## Saccharomyces cerevisiae EBP2, rRNA-processing protein EBP2

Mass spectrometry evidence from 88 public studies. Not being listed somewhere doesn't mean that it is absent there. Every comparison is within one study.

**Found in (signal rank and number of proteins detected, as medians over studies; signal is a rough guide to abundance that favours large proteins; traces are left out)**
cultured cells — #830 of 3200 (72 studies, middle half 610 to 1200)
colonies — #1500 of 2500 (1 study)

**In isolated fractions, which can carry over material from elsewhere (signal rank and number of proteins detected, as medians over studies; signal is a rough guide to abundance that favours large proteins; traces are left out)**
cultured cells, crude membranes — #170 of 3500 (1 study)
cultured cells, chromatin — #220 of 4300 (2 studies, 130 to 310)
cultured cells, 78,000 g pellet — #210 of 2800 (1 study)
cultured cells, ER membranes, Rtn1 immunoisolation — #170 of 1600 (1 study)
cultured cells, 24,000 g pellet — #300 of 3400 (1 study)
cultured cells, carbonate-washed membranes — #290 of 2900 (1 study)
cultured cells, ribosomes — #270 of 1900 (1 study)
cultured cells, pellet fraction (high molecular weight complexes) — #200 of 830 (1 study)
cultured cells, 12,000 g pellet — #420 of 3600 (1 study)
cultured cells, insoluble fraction — #450 of 3000 (2 studies, 310 to 600)
cultured cells, nucleus — #500 of 3400 (2 studies, 450 to 550)
cultured cells, 6,000 g pellet — #630 of 4000 (1 study)
cultured cells, 1,000 g pellet — #670 of 3900 (1 study)
cultured cells, cytosol — #580 of 2600 (1 study)
cultured cells, soluble fraction — #640 of 2700 (1 study)
cultured cells, 3,000 g pellet — #870 of 3900 (1 study)

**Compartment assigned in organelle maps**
nucleus — yeast cells

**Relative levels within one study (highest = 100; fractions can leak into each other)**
fractions of cultured cells: ER membranes, Rtn1 immunoisolation 100, crude membranes 48, carbonate-washed membranes 37, whole 24
fractions of cultured cells: 30 kDa filter retentate 100, 100 kDa filter retentate 39, 50 kDa filter retentate 30
fractions of cultured cells: 78,000 g pellet 100, 24,000 g pellet 66, 12,000 g pellet 45, 6,000 g pellet 38, down to 3,000 g pellet 28

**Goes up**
2 h recovery vs YPE growth, wild type [Saccharomyces cerevisiae cells]: 1.7× (n=3)

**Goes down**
tunicamycin (4 h) vs untreated [wild-type Saccharomyces cerevisiae cells grown in SCD medium]: 1.7× (n=4)
tunicamycin (4 h) vs untreated, in rpn4 deletion cells [wild-type Saccharomyces cerevisiae cells grown in SCD medium]: 1.6× (n=4)
37 °C for 30 min then recovery at 25 °C vs 25 °C [soluble fraction of Saccharomyces cerevisiae cultures]: 2× (n=3)
42 °C for 30 min then recovery at 25 °C vs 25 °C [soluble fraction of Saccharomyces cerevisiae cultures]: 2.1× (n=3)
ups1Δ vs wild type [Saccharomyces cerevisiae cells grown in synthetic complete glucose medium]: 1.6× (n=4)
Zeocin vs untreated, in wild-type cells [chromatin fraction of alpha-factor G1-arrested Saccharomyces cerevisiae cells]: 2.2× (n=3)
42 °C for 60 min vs 25 °C, Hsf1-depleted Msn2/4-deleted cells [Saccharomyces cerevisiae cells]: 2.9× (n=3)
37 °C for 60 min vs 25 °C, Hsf1-depleted Msn2/4-deleted cells [Saccharomyces cerevisiae cells]: 1.6× (n=3)
Hsf1 depletion with Msn2/Msn4 deletion vs control strain, at 42 °C for 30 min [Saccharomyces cerevisiae anchor-away strain cells]: 1.5× (n=3)
41°C for 4 h vs 25°C, in wild-type [Saccharomyces cerevisiae BY4741 cells grown in YPD]: 1.9× (n=3)
desiccated and rehydrated soluble fraction vs total lysate [clarified lysate of Saccharomyces cerevisiae BY4742 cells from log-phase culture]: 1.6× (n=3)
8 mM DTT (2 h) vs untreated [whole-cell homogenate of Saccharomyces cerevisiae (strain SSY122) cells grown in SCD medium]: 1.6× (n=3)
2 ug/ml tunicamycin (3 h) vs untreated [whole-cell homogenate of Saccharomyces cerevisiae (strain SSY122) cells grown in SCD medium]: 1.6× (n=3)
ethanol vs glucose as carbon source, wild type [Saccharomyces cerevisiae cells]: 1.7× (n=4)

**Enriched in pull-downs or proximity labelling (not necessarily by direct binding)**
GFP-Sgt1 pull-down vs GFP alone, at 30 °C [anti-GFP pull-downs from Saccharomyces cerevisiae cells expressing GFP or GFP-Sgt1]: 3.9× (n=4)
GFP-Sgt1 pull-down vs GFP alone, after heat shock at 42 °C for 30 min [anti-GFP pull-downs from Saccharomyces cerevisiae cells expressing GFP or GFP-Sgt1]: 3.5× (n=4)
Dhh1-TAP pull-down vs total extract [TAP-tag purifications from Saccharomyces cerevisiae cells vs total protein extract of Saccharomyces cerevisiae cells]: 5.5× (n=3)
Lsm1-TAP pull-down vs total extract [TAP-tag purifications from Saccharomyces cerevisiae cells vs total protein extract of Saccharomyces cerevisiae cells]: 13× (n=3)
Pat1-TAP pull-down vs total extract [TAP-tag purifications from Saccharomyces cerevisiae cells vs total protein extract of Saccharomyces cerevisiae cells]: 7.2× (n=3)
eIF2A-TAP pull-down vs total lysate input [Saccharomyces cerevisiae eIF2A-TAP strain with catalytic-dead Xrn1 (D206A), grown in YPGlu medium]: 5.6× (n=6)
Myc-tagged N-terminal deletion Stm1 pull-down vs control pull-down [anti-Myc pull-downs from Saccharomyces cerevisiae cells]: quantified only in Stm1 deltaN (n=3)
Pwp2-GFP pull-down vs GFP alone, both with empty vector [GFP-Trap pull-downs from baker's yeast cells]: 2× (n=4)
Utp18-GFP pull-down vs GFP alone, both with empty vector [GFP-Trap pull-downs from baker's yeast cells]: 2.1× (n=4)
Utp18-GFP pull-down vs GFP alone, both with b2-DHFR clogger induced [GFP-Trap pull-downs from baker's yeast cells]: 2× (n=4)

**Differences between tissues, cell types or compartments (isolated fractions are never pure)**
Elo3-isolated ER membranes vs whole cell lysate [Saccharomyces cerevisiae cells expressing Elo3 bait grown in SCD complete medium]: 7.1× lower (n=3)
Rtn1-isolated ER membranes vs whole cell lysate [Saccharomyces cerevisiae cells expressing Rtn1 bait grown in SCD complete medium]: 7.5× lower (n=3)

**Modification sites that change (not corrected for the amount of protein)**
S104 phosphorylation (P36049): starvation vs exponential growth [Saccharomyces cerevisiae BY4741 cells]: 3.6× lower (n=2)
S110 phosphorylation (P36049): starvation vs exponential growth [Saccharomyces cerevisiae BY4741 cells]: 2.4× higher (n=2)
S12 phosphorylation (P36049): 8 days of starvation vs exponential growth, both untreated [Saccharomyces cerevisiae cells grown in SD medium]: quantified only in day 8 untreated (n=3)
S12 phosphorylation (P36049): nitrogen starvation vs exponential growth, wild type [Saccharomyces cerevisiae wild-type cells grown in synthetic dextrose complete medium]: 2.2× lower (n=6)
S32 phosphorylation (P36049): 8 days of starvation vs exponential growth, both untreated [Saccharomyces cerevisiae cells grown in SD medium]: 1.7× higher (n=3)
S32 phosphorylation (P36049): nitrogen starvation vs exponential growth, wild type [Saccharomyces cerevisiae wild-type cells grown in synthetic dextrose complete medium]: 1.7× lower (n=6)
S32 phosphorylation (P36049): starvation vs exponential growth [Saccharomyces cerevisiae BY4741 cells]: 3.6× lower (n=2)
S400 phosphorylation (P36049): starvation vs exponential growth [Saccharomyces cerevisiae BY4741 cells]: 6.4× higher (n=2)
S73 phosphorylation (P36049): rapamycin for 1 h vs untreated, in npr1 deletion cells [Saccharomyces cerevisiae cells grown in synthetic dextrose complete medium]: 1.7× lower (n=3)
T322 phosphorylation (P36049): nitrogen starvation vs exponential growth, wild type [Saccharomyces cerevisiae wild-type cells grown in synthetic dextrose complete medium]: 2.1× lower (n=6)